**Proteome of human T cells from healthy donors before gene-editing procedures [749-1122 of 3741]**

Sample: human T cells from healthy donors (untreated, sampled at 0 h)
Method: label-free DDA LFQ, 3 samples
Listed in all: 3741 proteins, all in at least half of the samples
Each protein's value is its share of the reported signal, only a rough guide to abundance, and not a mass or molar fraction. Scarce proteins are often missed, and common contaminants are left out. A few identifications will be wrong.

| rank | symbol | protein name | abundance (%) |
| --- | --- | --- | --- |
| 749 | RTN4 | Reticulon-4 | 0.018 |
| 750 | SRPRB | Signal recognition particle receptor subunit beta | 0.018 |
| 751 | ATP5F1C | ATP synthase F(1) complex subunit gamma, mitochondrial | 0.018 |
| 752 | SEC22B | Vesicle-trafficking protein SEC22b | 0.018 |
| 753 | LBR | Delta(14)-sterol reductase LBR | 0.018 |
| 754 | CYB5B | Cytochrome b5 type B | 0.018 |
| 755 | NUP155 | Nuclear pore complex protein Nup155 | 0.018 |
| 756 | PRPF6 | Pre-mRNA-processing factor 6 | 0.018 |
| 757 | IKZF1 | DNA-binding protein Ikaros | 0.018 |
| 758 | ARHGEF2 | Rho guanine nucleotide exchange factor 2 | 0.018 |
| 759 | ETF1 | Eukaryotic peptide chain release factor subunit 1 | 0.018 |
| 760 | NARS1 | Asparagine--tRNA ligase, cytoplasmic | 0.018 |
| 761 | PPP2CA | Serine/threonine-protein phosphatase 2A catalytic subunit alpha isoform | 0.018 |
| 762 | BSG | Basigin | 0.018 |
| 763 | PGAM5 | Serine/threonine-protein phosphatase PGAM5, mitochondrial | 0.018 |
| 764 | NSUN2 | RNA cytosine C(5)-methyltransferase NSUN2 | 0.018 |
| 765 | OLA1 | Obg-like ATPase 1 | 0.017 |
| 766 | SLC25A24 | Mitochondrial adenyl nucleotide antiporter SLC25A24 | 0.017 |
| 767 | EIF3H | Eukaryotic translation initiation factor 3 subunit H | 0.017 |
| 768 | EIF6 | Eukaryotic translation initiation factor 6 | 0.017 |
| 769 | PREP | Prolyl endopeptidase | 0.017 |
| 770 | ECH1 | Delta(3,5)-Delta(2,4)-dienoyl-CoA isomerase, mitochondrial | 0.017 |
| 771 | CTPS1 | CTP synthase 1 | 0.017 |
| 772 | SMARCC2 | SWI/SNF complex subunit SMARCC2 | 0.017 |
| 773 | PDHA1 | Pyruvate dehydrogenase E1 component subunit alpha, somatic form, mitochondrial | 0.017 |
| 774 | RNH1 | Ribonuclease inhibitor | 0.017 |
| 775 | PUF60 | Poly(U)-binding-splicing factor PUF60 | 0.017 |
| 776 | ARHGEF1 | Rho guanine nucleotide exchange factor 1 | 0.017 |
| 777 | HSD17B10 | 3-hydroxyacyl-CoA dehydrogenase type-2 | 0.017 |
| 778 | ALDH18A1 | Delta-1-pyrroline-5-carboxylate synthase | 0.017 |
| 779 | ABRACL | Costars family protein ABRACL | 0.017 |
| 780 | COX5B | Cytochrome c oxidase subunit 5B, mitochondrial | 0.017 |
| 781 | STING1 | Stimulator of interferon genes protein | 0.017 |
| 782 | PGD | 6-phosphogluconate dehydrogenase, decarboxylating | 0.017 |
| 783 | BRIX1 | Ribosome biogenesis protein BRX1 homolog | 0.017 |
| 784 | UFL1 | E3 UFM1-protein ligase 1 | 0.017 |
| 785 | GLO1 | Lactoylglutathione lyase | 0.017 |
| 786 | PPM1G | Protein phosphatase 1G | 0.017 |
| 787 | SRRM1 | Serine/arginine repetitive matrix protein 1 | 0.017 |
| 788 | DDX46 | Probable ATP-dependent RNA helicase DDX46 | 0.017 |
| 789 | CYRIB | CYFIP-related Rac1 interactor B | 0.017 |
| 790 | GMFG | Glia maturation factor gamma | 0.017 |
| 791 | DNM2 | Dynamin-2 | 0.017 |
| 792 | TFAM | Transcription factor A, mitochondrial | 0.017 |
| 793 | RAB1A | Ras-related protein Rab-1A | 0.017 |
| 794 | EBNA1BP2 | Probable rRNA-processing protein EBP2 | 0.017 |
| 795 | DDX24 | ATP-dependent RNA helicase DDX24 | 0.017 |
| 796 | UGP2 | UTP--glucose-1-phosphate uridylyltransferase | 0.017 |
| 797 | RRBP1 | Ribosome-binding protein 1 | 0.016 |
| 798 | RPA2 | Replication protein A 32 kDa subunit | 0.016 |
| 799 | RRM2 | Ribonucleoside-diphosphate reductase subunit M2 | 0.016 |
| 800 | NUCB1 | Nucleobindin-1 | 0.016 |
| 801 | SMCHD1 | Structural maintenance of chromosomes flexible hinge domain-containing protein 1 | 0.016 |
| 802 | TOP2B | DNA topoisomerase 2-beta | 0.016 |
| 803 | REEP5 | Receptor expression-enhancing protein 5 | 0.016 |
| 804 | ESYT2 | Extended synaptotagmin-2 | 0.016 |
| 805 | USO1 | General vesicular transport factor p115 | 0.016 |
| 806 | ARGLU1 | Arginine and glutamate-rich protein 1 | 0.016 |
| 807 | HDAC1 | Histone deacetylase 1 | 0.016 |
| 808 | FKBP3 | Peptidyl-prolyl cis-trans isomerase FKBP3 | 0.016 |
| 809 | DNMT1 | DNA (cytosine-5)-methyltransferase 1 | 0.016 |
| 810 | GSPT1 | Eukaryotic peptide chain release factor GTP-binding subunit ERF3A | 0.016 |
| 811 | FXR1 | RNA-binding protein FXR1 | 0.016 |
| 812 | DNAJC8 | DnaJ homolog subfamily C member 8 | 0.016 |
| 813 | G6PD | Glucose-6-phosphate 1-dehydrogenase | 0.016 |
| 814 | SEC61A1 | Protein transport protein Sec61 subunit alpha isoform 1 | 0.016 |
| 815 | FNDC3A | Fibronectin type-III domain-containing protein 3A | 0.016 |
| 816 | EFHD2 | EF-hand domain-containing protein D2 | 0.016 |
| 817 | PABPC4 | Polyadenylate-binding protein 4 | 0.016 |
| 818 | NDUFS1 | NADH-ubiquinone oxidoreductase 75 kDa subunit, mitochondrial | 0.016 |
| 819 | XRN2 | 5'-3' exoribonuclease 2 | 0.016 |
| 820 | HDLBP | Vigilin | 0.016 |
| 821 | SLC25A5 | ADP/ATP translocase 2 | 0.016 |
| 822 | ACAA2 | 3-ketoacyl-CoA thiolase, mitochondrial | 0.016 |
| 823 | IDH3A | Isocitrate dehydrogenase [NAD] subunit alpha, mitochondrial | 0.016 |
| 824 | PSMB2 | Proteasome subunit beta type-2 | 0.016 |
| 825 | QARS1 | Glutamine--tRNA ligase | 0.016 |
| 826 | CD40LG | CD40 ligand | 0.016 |
| 827 | CHMP4B | Charged multivesicular body protein 4b | 0.016 |
| 828 | FLII | Protein flightless-1 homolog | 0.016 |
| 829 | TPX2 | Targeting protein for Xklp2 | 0.016 |
| 830 | VDAC3 | Non-selective voltage-gated ion channel VDAC3 | 0.016 |
| 831 | PDHB | Pyruvate dehydrogenase E1 component subunit beta, mitochondrial | 0.016 |
| 832 | UBE2I | SUMO-conjugating enzyme UBC9 | 0.016 |
| 833 | CARS1 | Cysteine--tRNA ligase, cytoplasmic | 0.016 |
| 834 | STK26 | Serine/threonine-protein kinase 26 | 0.016 |
| 835 | RPL32 | Large ribosomal subunit protein eL32 | 0.016 |
| 836 | GAR1 | H/ACA ribonucleoprotein complex subunit 1 | 0.015 |
| 837 | STAT3 | Signal transducer and activator of transcription 3 | 0.015 |
| 838 | FDPS | Farnesyl pyrophosphate synthase | 0.015 |
| 839 | PRDX5 | Peroxiredoxin-5, mitochondrial | 0.015 |
| 840 | MIF | Macrophage migration inhibitory factor | 0.015 |
| 841 | ZNF207 | BUB3-interacting and GLEBS motif-containing protein ZNF207 | 0.015 |
| 842 | DECR1 | 2,4-dienoyl-CoA reductase [(3E)-enoyl-CoA-producing], mitochondrial | 0.015 |
| 843 | RAB6A/RAB6B | Ras-related protein Rab-6A | 0.015 |
| 844 | GTPBP4 | GTP-binding protein 4 | 0.015 |
| 845 | GOT2 | Aspartate aminotransferase, mitochondrial | 0.015 |
| 846 | RAB8A | Ras-related protein Rab-8A | 0.015 |
| 847 | IPO7 | Importin-7 | 0.015 |
| 848 | H1-10 | Histone H1.10 | 0.015 |
| 849 | STT3A | Dolichyl-diphosphooligosaccharide--protein glycosyltransferase subunit STT3A | 0.015 |
| 850 | CKAP5 | Cytoskeleton-associated protein 5 | 0.015 |
| 851 | EIF4G2 | Eukaryotic translation initiation factor 4 gamma 2 | 0.015 |
| 852 | STK10 | Serine/threonine-protein kinase 10 | 0.015 |
| 853 | SLIRP | SRA stem-loop-interacting RNA-binding protein, mitochondrial | 0.015 |
| 854 | EDF1 | Endothelial differentiation-related factor 1 | 0.015 |
| 855 | NUDT21 | Cleavage and polyadenylation specificity factor subunit 5 | 0.015 |
| 856 | AP2A1 | AP-2 complex subunit alpha-1 | 0.015 |
| 857 | EDC4 | Enhancer of mRNA-decapping protein 4 | 0.015 |
| 858 | ACTL6A | Actin-like protein 6A | 0.015 |
| 859 | AIP | AH receptor-interacting protein | 0.015 |
| 860 | SNRPA1 | U2 small nuclear ribonucleoprotein A' | 0.015 |
| 861 | PLP2 | Proteolipid protein 2 | 0.015 |
| 862 | PRMT1 | Protein arginine N-methyltransferase 1 | 0.015 |
| 863 | VRK1 | Serine/threonine-protein kinase VRK1 | 0.015 |
| 864 | COPE | Coatomer subunit epsilon | 0.015 |
| 865 | HMOX2 | Heme oxygenase 2 | 0.015 |
| 866 | DCTN2 | Dynactin subunit 2 | 0.015 |
| 867 | RCC2 | Protein RCC2 | 0.015 |
| 868 | CAB39 | Calcium-binding protein 39 | 0.015 |
| 869 | SCP2 | Sterol carrier protein 2 | 0.015 |
| 870 | UBR4 | E3 ubiquitin-protein ligase UBR4 | 0.014 |
| 871 | MTPN | Myotrophin | 0.014 |
| 872 | NIFK | MKI67 FHA domain-interacting nucleolar phosphoprotein | 0.014 |
| 873 | SMC2 | Structural maintenance of chromosomes protein 2 | 0.014 |
| 874 | FAM120A | Constitutive coactivator of PPAR-gamma-like protein 1 | 0.014 |
| 875 | WDR43 | WD repeat-containing protein 43 | 0.014 |
| 876 | HCFC1 | Host cell factor 1 | 0.014 |
| 877 | SNRPG/SNRPGP15 | Small nuclear ribonucleoprotein G | 0.014 |
| 878 | ECPAS | Proteasome adapter and scaffold protein ECM29 | 0.014 |
| 879 | UBA2 | SUMO-activating enzyme subunit 2 | 0.014 |
| 880 | ERP44 | Endoplasmic reticulum resident protein 44 | 0.014 |
| 881 | RASAL3 | RAS protein activator like-3 | 0.014 |
| 882 | TXNL1 | Thioredoxin-like protein 1 | 0.014 |
| 883 | ABCE1 | ATP-binding cassette sub-family E member 1 | 0.014 |
| 884 | RPS24 | Small ribosomal subunit protein eS24 | 0.014 |
| 885 | PSMD12 | 26S proteasome non-ATPase regulatory subunit 12 | 0.014 |
| 886 | LSM6 | U6 snRNA-associated Sm-like protein LSm6 | 0.014 |
| 887 | PSMD8 | 26S proteasome non-ATPase regulatory subunit 8 | 0.014 |
| 888 | YLPM1 | YLP motif-containing protein 1 | 0.014 |
| 889 | EVL | Ena/VASP-like protein | 0.014 |
| 890 | ATP5PO | ATP synthase peripheral stalk subunit OSCP, mitochondrial | 0.014 |
| 891 | PCMT1 | Protein-L-isoaspartate(D-aspartate) O-methyltransferase | 0.014 |
| 892 | SETX | Probable helicase senataxin | 0.014 |
| 893 | S100A10 | Protein S100-A10 | 0.014 |
| 894 | PSPC1 | Paraspeckle component 1 | 0.014 |
| 895 | NPEPPS | Puromycin-sensitive aminopeptidase | 0.014 |
| 896 | CD47 | Leukocyte surface antigen CD47 | 0.014 |
| 897 | NAPA | Alpha-soluble NSF attachment protein | 0.014 |
| 898 | PHGDH | D-3-phosphoglycerate dehydrogenase | 0.014 |
| 899 | APMAP | Adipocyte plasma membrane-associated protein | 0.014 |
| 900 | MANF | Mesencephalic astrocyte-derived neurotrophic factor | 0.014 |
| 901 | GIMAP4 | GTPase IMAP family member 4 | 0.014 |
| 902 | PRPF40A | Pre-mRNA-processing factor 40 homolog A | 0.014 |
| 903 | ATP5MG | ATP synthase F(0) complex subunit g, mitochondrial | 0.014 |
| 904 | HDHD5 | Haloacid dehalogenase-like hydrolase domain-containing 5 | 0.014 |
| 905 | PRDX4 | Peroxiredoxin-4 | 0.014 |
| 906 | KPNA4 | Importin subunit alpha-3 | 0.013 |
| 907 | ATAD2 | ATPase family AAA domain-containing protein 2 | 0.013 |
| 908 | GIMAP5 | GTPase IMAP family member 5 | 0.013 |
| 909 | CD99 | CD99 antigen | 0.013 |
| 910 | TSN | Translin | 0.013 |
| 911 | PDS5B | Sister chromatid cohesion protein PDS5 homolog B | 0.013 |
| 912 | CAST | Calpastatin | 0.013 |
| 913 | ELMO1 | Engulfment and cell motility protein 1 | 0.013 |
| 914 | NSFL1C | NSFL1 cofactor p47 | 0.013 |
| 915 | CYFIP2 | Cytoplasmic FMR1-interacting protein 2 | 0.013 |
| 916 | CPSF6 | Cleavage and polyadenylation specificity factor subunit 6 | 0.013 |
| 917 | FKBP1A | Peptidyl-prolyl cis-trans isomerase FKBP1A | 0.013 |
| 918 | VPS35 | Vacuolar protein sorting-associated protein 35 | 0.013 |
| 919 | GLOD4 |  | 0.013 |
| 920 | CORO7 | Coronin-7 | 0.013 |
| 921 | GIMAP1 | GTPase IMAP family member 1 | 0.013 |
| 922 | RRP1B | Ribosomal RNA processing protein 1 homolog B | 0.013 |
| 923 | RRM1 | Ribonucleoside-diphosphate reductase large subunit | 0.013 |
| 924 | UFM1 | Ubiquitin-fold modifier 1 | 0.013 |
| 925 | MTREX | Exosome RNA helicase MTR4 | 0.013 |
| 926 | EWSR1 | RNA-binding protein EWS | 0.013 |
| 927 | ESD | S-formylglutathione hydrolase | 0.013 |
| 928 | UBE2D3 | Ubiquitin-conjugating enzyme E2 D3 | 0.013 |
| 929 | SEC61B | Protein transport protein Sec61 subunit beta | 0.013 |
| 930 | B4DLN1 | Mitochondrial dicarboxylate carrier | 0.013 |
| 931 | SMC4 | Structural maintenance of chromosomes protein 4 | 0.013 |
| 932 | DPP3 | Dipeptidyl peptidase 3 | 0.013 |
| 933 | STK4 | Serine/threonine-protein kinase 4 | 0.013 |
| 934 | OXSR1 | Serine/threonine-protein kinase OSR1 | 0.013 |
| 935 | LIMA1 | LIM domain and actin-binding protein 1 | 0.013 |
| 936 | RRP12 | RRP12-like protein | 0.013 |
| 937 | HADH | Hydroxyacyl-coenzyme A dehydrogenase, mitochondrial | 0.013 |
| 938 | ELOC | Elongin-C | 0.013 |
| 939 | SURF4 | Surfeit locus protein 4 | 0.013 |
| 940 | CAPG | Macrophage-capping protein | 0.013 |
| 941 | GLRX3 | Glutaredoxin-3 | 0.013 |
| 942 | CD3D | T-cell surface glycoprotein CD3 delta chain | 0.013 |
| 943 | CNN2 | Calponin-2 | 0.013 |
| 944 | ALDH9A1 | 4-trimethylaminobutyraldehyde dehydrogenase | 0.013 |
| 945 | RFTN1 | Raftlin | 0.013 |
| 946 | RBM28 | RNA-binding protein 28 | 0.013 |
| 947 | GORASP2 | Golgi reassembly-stacking protein 2 | 0.013 |
| 948 | LCK | Tyrosine-protein kinase Lck | 0.013 |
| 949 | NUDT5 | ADP-sugar pyrophosphatase | 0.013 |
| 950 | BAZ1B | Tyrosine-protein kinase BAZ1B | 0.013 |
| 951 | ATL3 | Atlastin-3 | 0.012 |
| 952 | TPP2 | Tripeptidyl-peptidase 2 | 0.012 |
| 953 | ADH5 | Alcohol dehydrogenase class-3 | 0.012 |
| 954 | TBL3 | Transducin beta-like protein 3 | 0.012 |
| 955 | GOLGA3 | Golgin subfamily A member 3 | 0.012 |
| 956 | SH3KBP1 | SH3 domain-containing kinase-binding protein 1 | 0.012 |
| 957 | ASNS | Asparagine synthetase [glutamine-hydrolyzing] | 0.012 |
| 958 | RPL38 | Large ribosomal subunit protein eL38 | 0.012 |
| 959 | SF3A2 | Splicing factor 3A subunit 2 | 0.012 |
| 960 | SACM1L | Phosphatidylinositol-3-phosphatase SAC1 | 0.012 |
| 961 | TXLNA | Alpha-taxilin | 0.012 |
| 962 | TIAL1 | Nucleolysin TIAR | 0.012 |
| 963 | SAE1 | SUMO-activating enzyme subunit 1 | 0.012 |
| 964 | DNAJC9 | DnaJ homolog subfamily C member 9 | 0.012 |
| 965 | SNRPC | U1 small nuclear ribonucleoprotein C | 0.012 |
| 966 | TMA7/TMA7B | Translation machinery-associated protein 7 | 0.012 |
| 967 | EIF1/EIF1B | Eukaryotic translation initiation factor 1 | 0.012 |
| 968 | TYMS | Thymidylate synthase | 0.012 |
| 969 | ACTR1B | Beta-centractin | 0.012 |
| 970 | FARSA | Phenylalanine--tRNA ligase alpha subunit | 0.012 |
| 971 | ACAT1 | Acetyl-CoA acetyltransferase, mitochondrial | 0.012 |
| 972 | STIM1 | Stromal interaction molecule 1 | 0.012 |
| 973 | PPA2 | Inorganic pyrophosphatase 2, mitochondrial | 0.012 |
| 974 | PITRM1 | Presequence protease, mitochondrial | 0.012 |
| 975 | NUP62 | Nuclear pore glycoprotein p62 | 0.012 |
| 976 | CLTB | Clathrin light chain B | 0.012 |
| 977 | AKAP17A | A-kinase anchor protein 17A | 0.012 |
| 978 | DDRGK1 | DDRGK domain-containing protein 1 | 0.012 |
| 979 | HM13 | Signal peptide peptidase | 0.012 |
| 980 | TMED9 | Transmembrane emp24 domain-containing protein 9 | 0.012 |
| 981 | RPA3 | Replication protein A 14 kDa subunit | 0.012 |
| 982 | DDX23 | Probable ATP-dependent RNA helicase DDX23 | 0.012 |
| 983 | NUP50 | Nuclear pore complex protein Nup50 | 0.012 |
| 984 | RFC4 | Replication factor C subunit 4 | 0.012 |
| 985 | GTF2I | General transcription factor II-I | 0.012 |
| 986 | TMED2 | Transmembrane emp24 domain-containing protein 2 | 0.012 |
| 987 | MT-CO2 | Cytochrome c oxidase subunit 2 | 0.012 |
| 988 | DBI | Acyl-CoA-binding protein | 0.012 |
| 989 | RBM4 | RNA-binding protein 4 | 0.012 |
| 990 | TES | Testin | 0.012 |
| 991 | POLR2H | DNA-directed RNA polymerases I, II, and III subunit RPABC3 | 0.012 |
| 992 | PPP5C | Serine/threonine-protein phosphatase 5 | 0.012 |
| 993 | CSK | Tyrosine-protein kinase CSK | 0.012 |
| 994 | SUMO1 | Small ubiquitin-related modifier 1 | 0.012 |
| 995 | HYPK | Huntingtin-interacting protein K | 0.012 |
| 996 | RAB11FIP1 | Rab11 family-interacting protein 1 | 0.012 |
| 997 | CPNE3 | Copine-3 | 0.012 |
| 998 | SNRPF | Small nuclear ribonucleoprotein F | 0.012 |
| 999 | VBP1 | Prefoldin subunit 3 | 0.012 |
| 1000 | DDX19B | ATP-dependent RNA helicase DDX19B | 0.012 |
| 1001 | WDR36 | WD repeat-containing protein 36 | 0.012 |
| 1002 | GSR | Glutathione reductase, mitochondrial | 0.012 |
| 1003 | NUP153 | Nuclear pore complex protein Nup153 | 0.012 |
| 1004 | PPP1R7 | Protein phosphatase 1 regulatory subunit 7 | 0.011 |
| 1005 | USP39 | Ubiquitin carboxyl-terminal hydrolase 39 | 0.011 |
| 1006 | PPP1R12A | Protein phosphatase 1 regulatory subunit 12A | 0.011 |
| 1007 | U2SURP | U2 snRNP-associated SURP motif-containing protein | 0.011 |
| 1008 | CBFB | Core-binding factor subunit beta | 0.011 |
| 1009 | NDUFS3 | NADH dehydrogenase [ubiquinone] iron-sulfur protein 3, mitochondrial | 0.011 |
| 1010 | DOCK8 | Dedicator of cytokinesis protein 8 | 0.011 |
| 1011 | FLOT2 | Flotillin-2 | 0.011 |
| 1012 | ARHGAP25 | Rho GTPase-activating protein 25 | 0.011 |
| 1013 | UBE2M | NEDD8-conjugating enzyme Ubc12 | 0.011 |
| 1014 | CNOT1 | CCR4-NOT transcription complex subunit 1 | 0.011 |
| 1015 | IARS2 | Isoleucine--tRNA ligase, mitochondrial | 0.011 |
| 1016 | APOL2 | Apolipoprotein L2 | 0.011 |
| 1017 | DAZAP1 | DAZ-associated protein 1 | 0.011 |
| 1018 | SF3B5 | Splicing factor 3B subunit 5 | 0.011 |
| 1019 | CSNK2B | Casein kinase II subunit beta | 0.011 |
| 1020 | TMEM43 | Transmembrane protein 43 | 0.011 |
| 1021 | RBM3 | RNA-binding protein 3 | 0.011 |
| 1022 | CAPN1 | Calpain-1 catalytic subunit | 0.011 |
| 1023 | SNW1 | SNW domain-containing protein 1 | 0.011 |
| 1024 | RPL36 | Large ribosomal subunit protein eL36 | 0.011 |
| 1025 | NUTF2 | Nuclear transport factor 2 | 0.011 |
| 1026 | FLNB | Filamin-B | 0.011 |
| 1027 | TRMT10C | tRNA methyltransferase 10 homolog C | 0.011 |
| 1028 | SRP54 | Signal recognition particle subunit SRP54 | 0.011 |
| 1029 | KIF5B | Kinesin-1 heavy chain | 0.011 |
| 1030 | EIF3M | Eukaryotic translation initiation factor 3 subunit M | 0.011 |
| 1031 | TIMM44 | Mitochondrial import inner membrane translocase subunit TIM44 | 0.011 |
| 1032 | RRP1 | Ribosomal RNA processing protein 1 homolog A | 0.011 |
| 1033 | SEPTIN1 | Septin-1 | 0.011 |
| 1034 | ABCB8 | Mitochondrial potassium channel ATP-binding subunit | 0.011 |
| 1035 | NUP214 | Nuclear pore complex protein Nup214 | 0.011 |
| 1036 | ZYX | Zyxin | 0.011 |
| 1037 | GBP1 | Guanylate-binding protein 1 | 0.011 |
| 1038 | ICOS | Inducible T-cell costimulator | 0.011 |
| 1039 | POLR2A | DNA-directed RNA polymerase II subunit RPB1 | 0.011 |
| 1040 | WBP11 | WW domain-binding protein 11 | 0.011 |
| 1041 | LTA4H | Leukotriene A-4 hydrolase | 0.011 |
| 1042 | SAR1B | Small COPII coat GTPase SAR1B | 0.011 |
| 1043 | CTBP1 | C-terminal-binding protein 1 | 0.011 |
| 1044 | PRPF31 | U4/U6 small nuclear ribonucleoprotein Prp31 | 0.011 |
| 1045 | PRPF4 | U4/U6 small nuclear ribonucleoprotein Prp4 | 0.011 |
| 1046 | CAPNS1 | Calpain small subunit 1 | 0.011 |
| 1047 | SDHB | Succinate dehydrogenase [ubiquinone] iron-sulfur subunit, mitochondrial | 0.01 |
| 1048 | UHRF1 | E3 ubiquitin-protein ligase UHRF1 | 0.01 |
| 1049 | RAB5C | Ras-related protein Rab-5C | 0.01 |
| 1050 | GATD3 | Glutamine amidotransferase-like class 1 domain-containing protein 3, mitochondrial | 0.01 |
| 1051 | YTHDF2 | YTH domain-containing family protein 2 | 0.01 |
| 1052 | ZMPSTE24 | CAAX prenyl protease 1 homolog | 0.01 |
| 1053 | HSD17B4 | Peroxisomal multifunctional enzyme type 2 | 0.01 |
| 1054 | DYNC1I2 | Cytoplasmic dynein 1 intermediate chain 2 | 0.01 |
| 1055 | TRB | T cell receptor beta chain MC.7.G5 | 0.01 |
| 1056 | PML | Protein PML | 0.01 |
| 1057 | CLINT1 | Clathrin interactor 1 | 0.01 |
| 1058 | ANKRD44 | Serine/threonine-protein phosphatase 6 regulatory ankyrin repeat subunit B | 0.01 |
| 1059 | CD82 | CD82 antigen | 0.01 |
| 1060 | DDX50 | ATP-dependent RNA helicase DDX50 | 0.01 |
| 1061 | ECHS1 | Enoyl-CoA hydratase, mitochondrial | 0.01 |
| 1062 | FUBP3 | Far upstream element-binding protein 3 | 0.01 |
| 1063 | RFC2 | Replication factor C subunit 2 | 0.01 |
| 1064 | CALU | Calumenin | 0.01 |
| 1065 | LSM8 | U6 snRNA-associated Sm-like protein LSm8 | 0.01 |
| 1066 | DCTPP1 | dCTP pyrophosphatase 1 | 0.01 |
| 1067 | VAMP8 | Vesicle-associated membrane protein 8 | 0.01 |
| 1068 | AKR1A1 | Aldo-keto reductase family 1 member A1 | 0.01 |
| 1069 | NEMF | Ribosome quality control complex subunit NEMF | 0.01 |
| 1070 | DEF6 | Differentially expressed in FDCP 6 homolog | 0.01 |
| 1071 | HLA-E | HLA class I histocompatibility antigen, alpha chain E | 0.01 |
| 1072 | SAR1A | Small COPII coat GTPase SAR1A | 0.01 |
| 1073 | SEC23B | Protein transport protein Sec23B | 0.01 |
| 1074 | SLC2A1 | Solute carrier family 2, facilitated glucose transporter member 1 | 0.01 |
| 1075 | TSPO | Translocator protein | 0.01 |
| 1076 | ANKLE2 | Ankyrin repeat and LEM domain-containing protein 2 | 0.01 |
| 1077 | SART1 | U4/U6.U5 tri-snRNP-associated protein 1 | 0.01 |
| 1078 | VCL | Vinculin | 0.01 |
| 1079 | SRM | Spermidine synthase | 0.0099 |
| 1080 | POLR2B | DNA-directed RNA polymerase II subunit RPB2 | 0.0099 |
| 1081 | LCP2 | Lymphocyte cytosolic protein 2 | 0.0099 |
| 1082 | TPD52L2 | Tumor protein D54 | 0.0099 |
| 1083 | CAT | Catalase | 0.0099 |
| 1084 | FTSJ3 | pre-rRNA 2'-O-ribose RNA methyltransferase FTSJ3 | 0.0099 |
| 1085 | RAD50 | DNA repair protein RAD50 | 0.0098 |
| 1086 | SLC25A1 | Tricarboxylate transport protein, mitochondrial | 0.0098 |
| 1087 | NUP58 | Nucleoporin p58/p45 | 0.0098 |
| 1088 | EHD4 | EH domain-containing protein 4 | 0.0098 |
| 1089 | SUGT1 | Protein SGT1 homolog | 0.0098 |
| 1090 | TIMM50 | Mitochondrial import inner membrane translocase subunit TIM50 | 0.0098 |
| 1091 | EIF4E | Eukaryotic translation initiation factor 4E | 0.0098 |
| 1092 | SP100 | Nuclear autoantigen Sp-100 | 0.0098 |
| 1093 | CCDC124 | Coiled-coil domain-containing protein 124 | 0.0097 |
| 1094 | RRP9 | U3 small nucleolar RNA-interacting protein 2 | 0.0097 |
| 1095 | RCC1 | Regulator of chromosome condensation | 0.0097 |
| 1096 | WDR12 | Ribosome biogenesis protein WDR12 | 0.0097 |
| 1097 | UCHL5 | Ubiquitin carboxyl-terminal hydrolase isozyme L5 | 0.0097 |
| 1098 | CNBP | CCHC-type zinc finger nucleic acid binding protein | 0.0097 |
| 1099 | MTHFD1L | Monofunctional C1-tetrahydrofolate synthase, mitochondrial | 0.0097 |
| 1100 | NHP2 | H/ACA ribonucleoprotein complex subunit 2 | 0.0097 |
| 1101 | PSAP | Prosaposin | 0.0097 |
| 1102 | ZAP70 | Tyrosine-protein kinase ZAP-70 | 0.0097 |
| 1103 | SNRPE | Small nuclear ribonucleoprotein E | 0.0096 |
| 1104 | MRTO4 | mRNA turnover protein 4 homolog | 0.0096 |
| 1105 | CKAP4 | Cytoskeleton-associated protein 4 | 0.0096 |
| 1106 | SLC16A3 | Monocarboxylate transporter 4 | 0.0096 |
| 1107 | SIN3A | Paired amphipathic helix protein Sin3a | 0.0096 |
| 1108 | UGGT1 | UDP-glucose:glycoprotein glucosyltransferase 1 | 0.0096 |
| 1109 | TTLL12 | Tubulin--tyrosine ligase-like protein 12 | 0.0096 |
| 1110 | PWP2 | Periodic tryptophan protein 2 homolog | 0.0096 |
| 1111 | DNAJB11 | DnaJ homolog subfamily B member 11 | 0.0095 |
| 1112 | NOMO3/NOMO2 | BOS complex subunit NOMO3 | 0.0095 |
| 1113 | LUC7L3 | Luc7-like protein 3 | 0.0095 |
| 1114 | CEBPZ | CCAAT/enhancer-binding protein zeta | 0.0095 |
| 1115 | SEC31A | Protein transport protein Sec31A | 0.0095 |
| 1116 | MRPL13 | Large ribosomal subunit protein uL13m | 0.0095 |
| 1117 | ABCF2 | ATP-binding cassette sub-family F member 2 | 0.0095 |
| 1118 | MAPK1 | Mitogen-activated protein kinase 1 | 0.0094 |
| 1119 | PSME3 | Proteasome activator complex subunit 3 | 0.0094 |
| 1120 | ACP1 | Low molecular weight phosphotyrosine protein phosphatase | 0.0094 |
| 1121 | UBA6 | Ubiquitin-like modifier-activating enzyme 6 | 0.0094 |
| 1122 | PMPCA | Mitochondrial-processing peptidase subunit alpha | 0.0094 |